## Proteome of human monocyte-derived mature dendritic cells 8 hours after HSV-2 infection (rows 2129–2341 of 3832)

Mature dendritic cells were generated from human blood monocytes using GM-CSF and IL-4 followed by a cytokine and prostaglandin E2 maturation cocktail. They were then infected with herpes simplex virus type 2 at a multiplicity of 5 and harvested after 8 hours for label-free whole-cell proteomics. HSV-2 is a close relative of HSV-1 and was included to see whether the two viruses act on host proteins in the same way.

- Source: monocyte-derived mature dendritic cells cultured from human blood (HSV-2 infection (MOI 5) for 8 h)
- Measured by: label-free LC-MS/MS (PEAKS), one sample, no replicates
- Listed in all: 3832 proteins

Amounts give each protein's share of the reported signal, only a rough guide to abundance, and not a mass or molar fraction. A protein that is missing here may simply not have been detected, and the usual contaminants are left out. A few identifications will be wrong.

Rank	Symbol	Protein name	Organism	Amount (ppm)
2129	ALG5	Dolichyl-phosphate beta-glucosyltransferase	Homo sapiens	37
2130	UCHL5	Ubiquitin carboxyl-terminal hydrolase	Homo sapiens	37
2131	MEAK7	MTOR-associated protein MEAK7	Homo sapiens	37
2132	NDUFB3	NADH dehydrogenase [ubiquinone] 1 beta subcomplex subunit 3	Homo sapiens	37
2133	RAPGEF1	Rap guanine nucleotide exchange factor 1	Homo sapiens	37
2134	TMED1	Transmembrane emp24 domain-containing protein 1	Homo sapiens	37
2135	ZZEF1	Zinc finger ZZ-type and EF-hand domain-containing protein 1	Homo sapiens	37
2136	GAB2	GRB2-associated-binding protein 2	Homo sapiens	37
2137	GGA2	ADP-ribosylation factor-binding protein GGA2	Homo sapiens	37
2138	GPAT3	Glycerol-3-phosphate acyltransferase 3	Homo sapiens	37
2139	FAM50A	Protein FAM50A	Homo sapiens	37
2140	TBK1	Serine/threonine-protein kinase TBK1	Homo sapiens	36
2141	CDK2	Cyclin-dependent kinase 2	Homo sapiens	36
2142	ARHGAP18	Rho GTPase-activating protein 18	Homo sapiens	36
2143	DRAP1	Dr1-associated corepressor	Homo sapiens	36
2144	SNAPIN	SNARE-associated protein Snapin	Homo sapiens	36
2145	ATE1	Arginyl-tRNA--protein transferase 1	Homo sapiens	36
2146	U2SURP	U2 snRNP-associated SURP motif-containing protein	Homo sapiens	36
2147	GET4	Golgi to ER traffic protein 4 homolog	Homo sapiens	36
2148	AKAP13	A-kinase anchor protein 13	Homo sapiens	36
2149	MRPS31	Small ribosomal subunit protein mS31	Homo sapiens	36
2150	IMMT	MICOS complex subunit MIC60	Homo sapiens	36
2151	EMC7	Endoplasmic reticulum membrane protein complex subunit 7	Homo sapiens	36
2152	IGF2BP2	Insulin-like growth factor 2 mRNA-binding protein 2	Homo sapiens	36
2153	TCERG1	Transcription elongation regulator 1	Homo sapiens	36
2154	TIMM8A	Mitochondrial import inner membrane translocase subunit Tim8 A	Homo sapiens	36
2155	DGKA	Diacylglycerol kinase alpha	Homo sapiens	36
2156	DARS2	Aspartate--tRNA ligase, mitochondrial	Homo sapiens	36
2157	GOLGA5	Golgin subfamily A member 5	Homo sapiens	36
2158	CHID1	Chitinase domain-containing protein 1	Homo sapiens	36
2159	RHOT2	Mitochondrial Rho GTPase 2	Homo sapiens	36
2160	RAB4A	Ras-related protein Rab-4A	Homo sapiens	36
2161	NEC1	Nuclear egress protein 1	Human herpesvirus 1	36
2162	GALNT12	Polypeptide N-acetylgalactosaminyltransferase 12	Homo sapiens	36
2163	RAB12	Ras-related protein Rab-12	Homo sapiens	36
2164	NCBP2	Nuclear cap-binding protein subunit 2	Homo sapiens	36
2165	QNG1	Queuosine 5'-phosphate N-glycosylase/hydrolase	Homo sapiens	36
2166	STMN1	Stathmin	Homo sapiens	36
2167	PRKAA1	5'-AMP-activated protein kinase catalytic subunit alpha-1	Homo sapiens	36
2168	gL	Envelope glycoprotein L	Human herpesvirus 1	36
2169	TRMT10C	tRNA methyltransferase 10 homolog C	Homo sapiens	35
2170	NUP210	Nuclear pore membrane glycoprotein 210	Homo sapiens	35
2171	GCLM	Glutamate--cysteine ligase regulatory subunit	Homo sapiens	35
2172	NUBP2	Cytosolic Fe-S cluster assembly factor NUBP2	Homo sapiens	35
2173	SMARCD2	SWI/SNF-related matrix-associated actin-dependent regulator of chromatin subfamily D member 2	Homo sapiens	35
2174	MAN2A1	Alpha-mannosidase 2	Homo sapiens	35
2175	PRKRA	Interferon-inducible double-stranded RNA-dependent protein kinase activator A	Homo sapiens	35
2176	RETSAT	All-trans-retinol 13,14-reductase	Homo sapiens	35
2177	SYAP1	Synapse-associated protein 1	Homo sapiens	35
2178	HEBP1	Heme-binding protein 1	Homo sapiens	35
2179	MIEN1	Migration and invasion enhancer 1	Homo sapiens	35
2180	SEC62	Translocation protein SEC62	Homo sapiens	35
2181	PLXNB2	Plexin-B2	Homo sapiens	35
2182	SMARCB1	SWI/SNF-related matrix-associated actin-dependent regulator of chromatin subfamily B member 1	Homo sapiens	35
2183	PYGM	Glycogen phosphorylase, muscle form	Homo sapiens	35
2184	PRRC2C	Protein PRRC2C	Homo sapiens	35
2185	RIT1	GTP-binding protein Rit1	Homo sapiens	35
2186	RMDN1	Regulator of microtubule dynamics protein 1	Homo sapiens	35
2187	TOP2B	DNA topoisomerase 2	Homo sapiens	35
2188	MCCC1	Methylcrotonoyl-CoA carboxylase subunit alpha, mitochondrial	Homo sapiens	35
2189	SEC16A	Protein transport protein Sec16A	Homo sapiens	35
2190	HIBCH	3-hydroxyisobutyryl-CoA hydrolase, mitochondrial	Homo sapiens	35
2191	COMMD9	COMM domain-containing protein 9	Homo sapiens	35
2192	ARMC1	Armadillo repeat-containing protein 1	Homo sapiens	35
2193	TTC39B	Tetratricopeptide repeat protein 39B	Homo sapiens	35
2194	BET1	BET1 homolog	Homo sapiens	35
2195	FLOT2	Flotillin-2	Homo sapiens	35
2196	PRKCA	Protein kinase C alpha type	Homo sapiens	35
2197	USP39	U4/U6.U5 tri-snRNP-associated protein 2	Homo sapiens	35
2198	TRAF6	TNF receptor-associated factor 6	Homo sapiens	35
2199	PNN	Pinin	Homo sapiens	35
2200	LNPEP	Leucyl-cystinyl aminopeptidase	Homo sapiens	35
2201	TIMMDC1	Complex I assembly factor TIMMDC1, mitochondrial	Homo sapiens	35
2202	JMJD6	Bifunctional arginine demethylase and lysyl-hydroxylase JMJD6	Homo sapiens	35
2203	XXYLT1	Xyloside xylosyltransferase 1	Homo sapiens	34
2204	TP53I11	Tumor protein p53-inducible protein 11	Homo sapiens	34
2205	GCDH	Glutaryl-CoA dehydrogenase, mitochondrial	Homo sapiens	34
2206	AK4	Adenylate kinase 4, mitochondrial	Homo sapiens	34
2207	METAP1	Methionine aminopeptidase 1	Homo sapiens	34
2208	NELFB	Negative elongation factor B	Homo sapiens	34
2209	SNX4	Sorting nexin-4	Homo sapiens	34
2210	IGBP1	Immunoglobulin-binding protein 1	Homo sapiens	34
2211	RABL6	Rab-like protein 6	Homo sapiens	34
2212	PDHX	Pyruvate dehydrogenase protein X component, mitochondrial	Homo sapiens	34
2213	PTPN23	Tyrosine-protein phosphatase non-receptor type 23	Homo sapiens	34
2214	SPECC1	Cytospin-B	Homo sapiens	34
2215	PTGR1	Prostaglandin reductase 1	Homo sapiens	34
2216	UBE2F	NEDD8-conjugating enzyme UBE2F	Homo sapiens	34
2217	CHMP4A	Charged multivesicular body protein 4a	Homo sapiens	34
2218	GALNT2	Polypeptide N-acetylgalactosaminyltransferase 2	Homo sapiens	34
2219	POLR2C	DNA-directed RNA polymerase II subunit RPB3	Homo sapiens	34
2220	CCZ1B	Vacuolar fusion protein CCZ1 homolog B	Homo sapiens	34
2221	DAD1	Dolichyl-diphosphooligosaccharide--protein glycosyltransferase subunit DAD1	Homo sapiens	34
2222	TBC1D2	TBC1 domain family member 2A	Homo sapiens	34
2223	ZNFX1	NFX1-type zinc finger-containing protein 1	Homo sapiens	34
2224	AFG3L2	Mitochondrial inner membrane m-AAA protease component AFG3L2	Homo sapiens	33
2225	STX8	Syntaxin-8	Homo sapiens	33
2226	ARIH1	E3 ubiquitin-protein ligase ARIH1	Homo sapiens	33
2227	RSL1D1	Ribosomal L1 domain-containing protein 1	Homo sapiens	33
2228	MRPL37	Large ribosomal subunit protein mL37	Homo sapiens	33
2229	MRPL46	Large ribosomal subunit protein mL46	Homo sapiens	33
2230	BST2	Bone marrow stromal antigen 2	Homo sapiens	33
2231	SRM	Spermidine synthase	Homo sapiens	33
2232	ADD1	Alpha-adducin	Homo sapiens	33
2233	VPS26C	Vacuolar protein sorting-associated protein 26C	Homo sapiens	33
2234	HOOK3	Protein Hook homolog 3	Homo sapiens	33
2235	CHMP2A	Charged multivesicular body protein 2a	Homo sapiens	33
2236	GMFB	Glia maturation factor beta	Homo sapiens	33
2237	UNC93B1	Protein unc-93 homolog B1	Homo sapiens	33
2238	ABCF2	ATP-binding cassette sub-family F member 2	Homo sapiens	33
2239	SEC63	Translocation protein SEC63 homolog	Homo sapiens	33
2240	PPIL1	Peptidyl-prolyl cis-trans isomerase-like 1	Homo sapiens	33
2241	SBDS	Ribosome maturation protein SBDS	Homo sapiens	33
2242	RPIA	Ribose-5-phosphate isomerase	Homo sapiens	33
2243	CERT1	Ceramide transfer protein	Homo sapiens	33
2244	ATP2B1	Plasma membrane calcium-transporting ATPase 1	Homo sapiens	33
2245	GLG1	Golgi apparatus protein 1	Homo sapiens	33
2246	NEK6	Serine/threonine-protein kinase Nek6	Homo sapiens	33
2247	FARSB	Phenylalanine--tRNA ligase beta subunit	Homo sapiens	33
2248	RPA1	Replication protein A 70 kDa DNA-binding subunit	Homo sapiens	33
2249	ALAD	Delta-aminolevulinic acid dehydratase	Homo sapiens	33
2250	ARMT1	Damage-control phosphatase ARMT1	Homo sapiens	33
2251	GIMAP1	GTPase IMAP family member 1	Homo sapiens	33
2252	KRAS	GTPase KRas	Homo sapiens	33
2253	GOLGB1	Golgin subfamily B member 1	Homo sapiens	33
2254	CD80	T-lymphocyte activation antigen CD80	Homo sapiens	33
2255	TCEA1	Transcription elongation factor A protein 1	Homo sapiens	32
2256	CBX5	Chromobox protein homolog 5	Homo sapiens	32
2257	MRPL49	Large ribosomal subunit protein mL49	Homo sapiens	32
2258	PRMT5	Protein arginine N-methyltransferase 5	Homo sapiens	32
2259	SUPT5H	Transcription elongation factor SPT5	Homo sapiens	32
2260	STXBP3	Syntaxin-binding protein 3	Homo sapiens	32
2261	ARPC1A	Actin-related protein 2/3 complex subunit 1A	Homo sapiens	32
2262	ARF3	ADP-ribosylation factor 3	Homo sapiens	32
2263	PURB	Transcriptional regulator protein Pur-beta	Homo sapiens	32
2264	EIF2B1	Translation initiation factor eIF2B subunit alpha	Homo sapiens	32
2265	BORCS6	BLOC-1-related complex subunit 6	Homo sapiens	32
2266	ARL3	ADP-ribosylation factor-like protein 3	Homo sapiens	32
2267	PPP4C	Serine/threonine-protein phosphatase 4 catalytic subunit	Homo sapiens	32
2268	COMMD6	COMM domain-containing protein 6	Homo sapiens	32
2269	DHRS4	Dehydrogenase/reductase SDR family member 4	Homo sapiens	32
2270	POGLUT1	Protein O-glucosyltransferase 1	Homo sapiens	32
2271	HGS	Hepatocyte growth factor-regulated tyrosine kinase substrate	Homo sapiens	32
2272	GOLGA2	Golgin subfamily A member 2	Homo sapiens	32
2273	BORCS8	BLOC-1-related complex subunit 8	Homo sapiens	32
2274	ADAM9	Disintegrin and metalloproteinase domain-containing protein 9	Homo sapiens	32
2275	HOMER2	Homer protein homolog 2	Homo sapiens	32
2276	ERLEC1	Endoplasmic reticulum lectin 1	Homo sapiens	32
2277	ARFGAP2	ADP-ribosylation factor GTPase-activating protein 2	Homo sapiens	32
2278	RIPK3	Receptor-interacting serine/threonine-protein kinase 3	Homo sapiens	31
2279	FERMT1	Fermitin family homolog 1	Homo sapiens	31
2280	LRRK1	Leucine-rich repeat serine/threonine-protein kinase 1	Homo sapiens	31
2281	SKIC2	Superkiller complex protein 2	Homo sapiens	31
2282	UNC13D	Protein unc-13 homolog D	Homo sapiens	31
2283	VAV1	Proto-oncogene vav	Homo sapiens	31
2284	DNAJC5	DnaJ homolog subfamily C member 5	Homo sapiens	31
2285	INPPL1	Phosphatidylinositol 3,4,5-trisphosphate 5-phosphatase 2	Homo sapiens	31
2286	PLRG1	Pleiotropic regulator 1	Homo sapiens	31
2287	PSTPIP2	Proline-serine-threonine phosphatase-interacting protein 2	Homo sapiens	31
2288	US11	Accessory factor US11	Human herpesvirus 1	31
2289	PDIA5	Protein disulfide-isomerase A5	Homo sapiens	31
2290	TUBGCP2	Gamma-tubulin complex component 2	Homo sapiens	31
2291	NCF1	Neutrophil cytosol factor 1	Homo sapiens	31
2292	USP4	Ubiquitin carboxyl-terminal hydrolase 4	Homo sapiens	31
2293	SAR1B	Small COPII coat GTPase SAR1B	Homo sapiens	31
2294	PCYT2	Ethanolamine-phosphate cytidylyltransferase	Homo sapiens	31
2295	P4HA1	Prolyl 4-hydroxylase subunit alpha-1	Homo sapiens	31
2296	LANCL2	LanC-like protein 2	Homo sapiens	31
2297	ASPSCR1	Tether containing UBX domain for GLUT4	Homo sapiens	31
2298	N4BP1	NEDD4-binding protein 1	Homo sapiens	30
2299	AUP1	Lipid droplet-regulating VLDL assembly factor AUP1	Homo sapiens	30
2300	UBTF	Nucleolar transcription factor 1	Homo sapiens	30
2301	BABAM2	BRISC and BRCA1-A complex member 2	Homo sapiens	30
2302	PLOD1	Procollagen-lysine,2-oxoglutarate 5-dioxygenase 1	Homo sapiens	30
2303	CDK5	Cyclin-dependent kinase 5	Homo sapiens	30
2304	SGSH	N-sulphoglucosamine sulphohydrolase	Homo sapiens	30
2305	BABAM1	BRISC and BRCA1-A complex member 1	Homo sapiens	30
2306	FAM91A1	Protein FAM91A1	Homo sapiens	30
2307	ZC3H18	Zinc finger CCCH domain-containing protein 18	Homo sapiens	30
2308	USP10	Ubiquitin carboxyl-terminal hydrolase 10	Homo sapiens	30
2309	IVD	Isovaleryl-CoA dehydrogenase mitochondrial	Homo sapiens	30
2310	UL55	Tegument protein UL55	Human herpesvirus 1	30
2311	DHX29	ATP-dependent RNA helicase DHX29	Homo sapiens	30
2312	CDS2	Phosphatidate cytidylyltransferase 2	Homo sapiens	30
2313	SLC27A1	Long-chain fatty acid transport protein 1	Homo sapiens	30
2314	GBF1	Golgi-specific brefeldin A-resistance guanine nucleotide exchange factor 1	Homo sapiens	30
2315	RAB35	Ras-related protein Rab-35	Homo sapiens	30
2316	CHERP	Calcium homeostasis endoplasmic reticulum protein	Homo sapiens	30
2317	GRK2	Beta-adrenergic receptor kinase 1	Homo sapiens	30
2318	LMNA	Prelamin-A/C	Homo sapiens	30
2319	RAB34	Ras-related protein Rab-34	Homo sapiens	30
2320	MRPL45	39S ribosomal protein L45 mitochondrial	Homo sapiens	30
2321	CYTIP	Cytohesin-interacting protein	Homo sapiens	30
2322	TNPO2	Transportin-2	Homo sapiens	30
2323	FBL	rRNA 2'-O-methyltransferase fibrillarin	Homo sapiens	30
2324	SLC5A6	Sodium-dependent multivitamin transporter	Homo sapiens	30
2325	CHMP6	Charged multivesicular body protein 6	Homo sapiens	30
2326	TMEM222	Transmembrane protein 222	Homo sapiens	30
2327	DHX58	ATP-dependent RNA helicase DHX58	Homo sapiens	30
2328	EMC2	ER membrane protein complex subunit 2	Homo sapiens	30
2329	NEK7	Serine/threonine-protein kinase Nek7	Homo sapiens	30
2330	ARFGEF2	Brefeldin A-inhibited guanine nucleotide-exchange protein 2	Homo sapiens	30
2331	GMPR2	GMP reductase	Homo sapiens	30
2332	MAPK13	Mitogen-activated protein kinase 13	Homo sapiens	30
2333	GPT	Alanine aminotransferase 1	Homo sapiens	30
2334	SUMO1	Small ubiquitin-related modifier 1	Homo sapiens	29
2335	USP24	Ubiquitin carboxyl-terminal hydrolase 24	Homo sapiens	29
2336	DNAJC8	DnaJ homolog subfamily C member 8	Homo sapiens	29
2337	KPNA6	Importin subunit alpha-7	Homo sapiens	29
2338	SPTB	Spectrin beta chain, erythrocytic	Homo sapiens	29
2339	AGK	Acylglycerol kinase mitochondrial	Homo sapiens	29
2340	FAM98A	Protein FAM98A	Homo sapiens	29
2341	FTH1	Ferritin heavy chain	Homo sapiens	29